**Nhlrc3 NHL repeat-containing protein 3, Mus musculus**

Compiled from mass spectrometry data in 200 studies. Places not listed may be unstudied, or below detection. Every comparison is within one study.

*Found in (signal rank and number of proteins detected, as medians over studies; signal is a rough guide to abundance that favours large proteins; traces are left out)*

podocytes; rank 700 of 7400 (1 study)
urine; rank 250 of 610 (4 studies, 170 to 390)
macrophages; rank 1000 of 5500 (2 studies, 990 to 1100)
Hoxb8-derived macrophages; rank 1200 of 5100 (2 studies, 920 to 1500)
saliva; rank 820 of 2200 (1 study)
dorsal root ganglion macrophages; rank 850 of 1900 (1 study)
splenic red pulp macrophages; rank 1700 of 6400 (1 study)
cultured microglia; rank 1800 of 7000 (1 study)
intestine; rank 2000 of 7800 (2 studies, 560 to 3300)
bone marrow-derived dendritic cells; rank 1200 of 2600 (1 study)
cerebrospinal fluid; rank 1100 of 1900 (1 study)
pancreatic islets; rank 2100 of 7200 (4 studies, 1300 to 2600)
bone marrow-derived macrophages; rank 1800 of 5100 (11 studies, middle half 930 to 2000)
kidney tubules; rank 1900 of 6100 (2 studies, 1400 to 2400)
reprogrammed hepatocytes; rank 1500 of 3800 (1 study)
renal proximal tubule cells; rank 1100 of 2000 (1 study)
C2C12 myotubes; rank 1900 of 5300 (2 studies, 1600 to 2200)
bone marrow-derived dendritic cells (Mus musculus with Murine coronavirus); rank 1300 of 2600 (1 study)
peritoneal macrophages; rank 2200 of 6800 (1 study)
mini-oocytes; rank 2200 of 6000 (1 study)
BV-2 cells; rank 2500 of 8100 (1 study)
liver endothelial cells; rank 1800 of 4100 (1 study)
hepatocytes; rank 2300 of 6600 (3 studies, 1400 to 4300)
intestinal epithelial cells; rank 2500 of 7300 (1 study)
submandibular gland; rank 1800 of 3600 (1 study)
J774A.1 cells; rank 2300 of 5900 (1 study)
alveolar macrophages; rank 1900 of 4000 (1 study)
gonadal adipose tissue; rank 2500 of 6400 (1 study)
large intestine; rank 2700 of 7300 (1 study)
microglia; rank 2500 of 6000 (9 studies, middle half 1800 to 3600)
kidney; rank 2500 of 6200 (14 studies, middle half 2000 to 3500)
preosteoclasts; rank 2400 of 5600 (1 study)
primary hepatocytes; rank 2300 of 4900 (2 studies, 1700 to 2900)
jejunum; rank 2900 of 7600 (2 studies, 1500 to 4400)
N9 microglia; rank 2700 of 6300 (1 study)
sublingual gland; rank 2100 of 3900 (1 study)
small intestine; rank 2900 of 6900 (1 study)
liver-recruited macrophages; rank 2500 of 4600 (1 study)
lung; rank 3200 of 7400 (8 studies, middle half 2700 to 4400)
colon epithelial cells; rank 2800 of 5800 (4 studies, 2000 to 3900)
immortalized bone marrow-derived macrophages; rank 2400 of 4200 (4 studies, 1300 to 3000)
liver; rank 2800 of 5700 (47 studies, middle half 2400 to 3300)
gonadal white adipocytes; rank 3300 of 7600 (1 study)
liver sinusoidal endothelial cells; rank 3100 of 6500 (1 study)
sperm; rank 2700 of 4700 (2 studies, 1900 to 3500)
calvarial osteoblasts; rank 2800 of 4800 (1 study)
stomach; rank 3600 of 7700 (3 studies, 3100 to 3600)
glomeruli; rank 4100 of 9700 (1 study)
brown adipose tissue; rank 3100 of 5600 (2 studies, 2700 to 3500)
subcutaneous white adipose tissue; rank 3500 of 7100 (2 studies, 2500 to 4500)
colon epithelium (Mus musculus with Citrobacter rodentium); rank 3300 of 6300 (1 study)
glomerulus; rank 3600 of 7200 (2 studies, 3400 to 3800)
bone marrow; rank 3700 of 7600 (2 studies, 3100 to 4200)
hippocampus; rank 3500 of 6700 (2 studies, 3300 to 3700)
lung neutrophils; rank 2800 of 4200 (1 study)
pericytes; rank 3100 of 5000 (1 study)
cortical astrocytes; rank 3500 of 6500 (1 study)
forearm bone; rank 3500 of 6400 (1 study)
mast cells; rank 3600 of 6600 (1 study)
lung fibroblasts; rank 3800 of 7100 (1 study)
astrocytes; rank 3700 of 6800 (2 studies, 2600 to 4800)
femur; rank 3600 of 6200 (1 study)
pancreatic cancer cells; rank 3800 of 7100 (1 study)
epididymal white adipose tissue; rank 3700 of 6700 (2 studies, 3400 to 4100)
spleen; rank 4100 of 8100 (5 studies, 3400 to 4500)
embryonic fibroblasts; rank 3800 of 6900 (8 studies, middle half 2600 to 4500)
NSC-34 cells; rank 3800 of 6300 (1 study)
RAW264.7 cells; rank 3400 of 5300 (3 studies, 660 to 3600)
colon; rank 4500 of 8800 (3 studies, 3300 to 5900)
pelvis; rank 3700 of 6100 (1 study)
proximal colon; rank 3700 of 5900 (1 study)
brain endothelial cells; rank 3800 of 6400 (2 studies, 3500 to 4200)
skin fibroblasts; rank 3500 of 5400 (1 study)
C2C12 cells; rank 4100 of 7200 (1 study)
CD8 T cells; rank 3900 of 6500 (2 studies, 3500 to 4400)
IMG microglial cells; rank 4300 of 7700 (2 studies, 4100 to 4600)
distal colon; rank 3800 of 6000 (1 study)
iKras PDAC cells; rank 3600 of 5100 (1 study)
hepatoma cells; rank 4700 of 8600 (1 study)
forebrain; rank 4400 of 7600 (1 study)
cerebellum; rank 4000 of 6000 (1 study)
brain; rank 4400 of 7400 (3 studies, 3800 to 5000)
adipose tissue; rank 4300 of 6500 (1 study)
cytotoxic T cells; rank 4400 of 6800 (3 studies, 4400 to 4600)
neural progenitor cells; rank 4200 of 6300 (1 study)
Hepa 1-6 cells; rank 4700 of 7800 (1 study)
E0771 cells; rank 4200 of 6000 (1 study)
cortex; rank 4500 of 6700 (1 study)
testis; rank 5400 of 9500 (2 studies, 5300 to 5400)
spinal cord macrophages; rank 5100 of 8400 (1 study)
pancreas; rank 4800 of 7400 (2 studies)
Th2 cells; rank 4900 of 7200 (1 study)
MIN6 cells; rank 5200 of 8300 (1 study)
embryo head; rank 4900 of 7400 (1 study)
thymus; rank 5200 of 7900 (2 studies, 5100 to 5200)
ovary; rank 5200 of 7900 (1 study)
T cells; rank 5000 of 7400 (1 study)
neuroblastoma tumor; rank 5500 of 8200 (2 studies, 3900 to 7000)

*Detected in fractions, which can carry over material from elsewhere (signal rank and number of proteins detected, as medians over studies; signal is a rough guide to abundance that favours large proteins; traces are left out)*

reprogrammed hepatocytes, culture medium; rank 260 of 1700 (1 study)
liver, cytoplasm; rank 1400 of 6600 (1 study)
small intestinal epithelial cells, cytosol; rank 1300 of 4900 (1 study)

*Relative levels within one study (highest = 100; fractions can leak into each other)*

kidney 100, liver 99, brain 31
cultured microglia 100, BV-2 cells 59, microglia 23
liver 100, subcutaneous white adipose tissue 51, kidney 48, gonadal adipose tissue 48, down to spleen 23
fractions of 4T1 cells: motile vesicles 100, 2800 g pellet 23, blebbisomes 13, large extracellular vesicles 9, down to small extracellular vesicles 8

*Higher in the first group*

TLR9 ligand added vs none, in wild-type B cells stimulated with anti-IgM and anti-CD40, in splenic CD23+ B cells from mice, purified and stimulated in vitro: 2.3× (n=4)
TLR9 ligand added vs none, in Rock1 knockout B cells stimulated with anti-IgM and anti-CD40, in splenic CD23+ B cells from mice, purified and stimulated in vitro: 2.1× (n=4)
Compound 27 Elovl1 inhibitor (5 days) vs vehicle, in cytoplasmic fraction of bone marrow cells from INR leukemic mice co-cultured with bone marrow endothelial cells: 1.9× (n=3)
pexidartinib (PLX3397) microglia depletion vs untreated control, in cerebrospinal fluid of 3-month-old C57BL/6J mice: 2.5× (n=9)
lysolecithin lesion at 7 dpi vs no injection, in corpus callosum of mice: 2.9× (n=4)
lysolecithin lesion at 14 dpi vs no injection, in corpus callosum of mice: 2.8× (n=5)
CYLD-deficient vs wild-type, day 4 of reprogramming, in mouse embryonic fibroblasts and early iPSC colonies during reprogramming with Yamanaka factors: 1.6× (n=3)
8 weeks high-fat diet vs 8 weeks regular chow, in epididymal visceral white adipose tissue of mice: quantified only in HFD 8 wk (n=5)
4 weeks high-fat diet then 4 weeks chow vs 8 weeks regular chow, in epididymal visceral white adipose tissue of mice: quantified only in HFD then chow (n=5)
Elp3 knockout vs control, both with 50 nM rapamycin, in mouse EPP2 pancreatic cancer cells with doxycycline-induced Cas9: 1.9× (n=5)
medium from Atg7 knockout adipocytes vs medium from wild type adipocytes, both on high-fat diet, in medium conditioned for 24 h by gonadal white adipose tissue adipocytes from high-fat-diet-fed mice: 2.2× (n=4)
day 4 neutrophils vs day 0 progenitors, control cells, in neutrophils differentiated from mouse Hoxb8 cells for 4 days vs mouse Hoxb8 cell-derived progenitors, before differentiation: 3.2× (n=3)
differentiated enterocyte-like state (Wnt inhibition with IWP-2) vs crypt-like state (Wnt stimulation with CHIR99021), in mini-gut organoids grown from mouse Lgr5+ intestinal stem cells in Matrigel: 2.3× (n=3)
differentiated (Wnt inhibition, IWP-2) vs crypt-like (Wnt stimulation, CHIR99021), in mini-gut organoids grown in Matrigel from mouse Lgr5+ intestinal stem cells: 2.3× (n=3)
C26 tumour-bearing cachexia vs PBS control, both vehicle-treated, in liver of adult male CD2F1 mice: 1.6× (n=4)
bleomycin-induced fibrosis at day 28 vs healthy day 0, in lung tissue of mice: 1.6× (n=4)
beta-cell Vps41 knockout vs floxed control, in pancreatic islets of female mice: 1.5× (n=3)
imiquimod with vehicle gel vs vehicle gel only, in back skin of adult mice: 1.5× (n=6)

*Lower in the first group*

GATA-2 -77 enhancer mutant vs wild type, in FACS-sorted blood progenitor cells from mice: 1.8× (n=3)
LPS (10 ng/ml, 24 h) vs untreated, in bone marrow-derived macrophages differentiated in vitro with M-CSF from C57BL/6J mice: 1.5× (n=4)
PD184352 (2 uM) vs no inhibitor, both GP33-stimulated for 24 h, in CD8 T cells sorted from lymph nodes of P14 TCR-transgenic mice after in vitro peptide stimulation: 1.6× (n=3)
CD3/CD28 stimulation for 48 h vs not stimulated, Foxk1 knockout, in CD8+ T cells from wild-type mice: 1.6× (n=4)
Citrobacter rodentium infection (14 days) vs uninfected, in epithelial Dhps-deleted mice, in isolated colonic epithelial cells of mice: 5.7× (n=3)
LPS (24 h) vs untreated, in MARCKS knockout cells, in immortalized mouse macrophages with CRISPR MARCKS knockout: 3.9× (n=3)
wild-type Citrobacter rodentium infection vs uninfected, in intestinal epithelial cells isolated from the colon of mice: 1.4× (n=2)
DEN-induced tumor vs saline-treated liver, in mitochondria isolated from liver of adult C3H/HeJ mice: 1.8× (n=8)
high-fat diet vs chow diet, both vehicle-treated, in liver tissue of adult male C57BL/6N mice on a high-fat diet vs liver tissue of adult male C57BL/6N mice on a chow diet: 2.1× (n=3)
high-fat diet vs normal chow diet, in liver of mice: 1.6× (n=8)
24 h 2D culture of primary hepatocytes vs whole liver, in primary hepatocytes isolated from liver of adult male C57BL/6NTac mice and 2D-cultured vs liver of adult male C57BL/6NTac mice: 1.8× (n=8)

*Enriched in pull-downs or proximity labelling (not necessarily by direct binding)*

LysoTag lysosome IP vs mock IP, wild-type VPS35, in anti-HA pull-downs from immortalized mouse embryonic fibroblasts: 37× (n=6)
LysoTag lysosome IP vs mock IP, VPS35 D620N, in anti-HA pull-downs from immortalized mouse embryonic fibroblasts: 24× (n=6)
LysoTag lysosome IP vs mock IP, in anti-HA pull-downs from homozygous VPS35 D620N knock-in mouse embryonic fibroblasts: 16× (n=6)
TMEM192-3xHA Lyso-IP vs TMEM192-2xFlag control IP, in lysosomal immunoprecipitates from doxycycline-inducible Cas9 mouse embryonic fibroblasts expressing TMEM192 tags: 3.3× (n=4)
LysoTag (L+) lysosome IP vs control (L-) IP, in lysosome immunoprecipitates from liver of adult mice: 110× (n=3)
TMEM192-3xHA anti-HA LysoIP vs untagged background, cells without human APOE, in anti-HA lysosome immunoprecipitates from mouse Neuro-2a neuroblastoma cells: 86× (n=3)
TMEM192-3xHA anti-HA LysoIP vs untagged background, cells expressing human APOE3, in anti-HA lysosome immunoprecipitates from mouse Neuro-2a neuroblastoma cells: 36× (n=3)
TMEM192-3xHA anti-HA LysoIP vs untagged background, cells expressing human APOE4, in anti-HA lysosome immunoprecipitates from mouse Neuro-2a neuroblastoma cells: 110× (n=3)

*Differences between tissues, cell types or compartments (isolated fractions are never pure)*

MoVes vs small EVs, in extracellular vesicles from mouse 4T1 breast cancer cells: 13× higher (n=3)
MoVes vs large EVs, in extracellular vesicles from mouse 4T1 breast cancer cells: 9.2× higher (n=3)
kidney vs brain, in Mus musculus: 3.2× higher (n=2)
liver vs brain, in Mus musculus: 3.2× higher (n=2)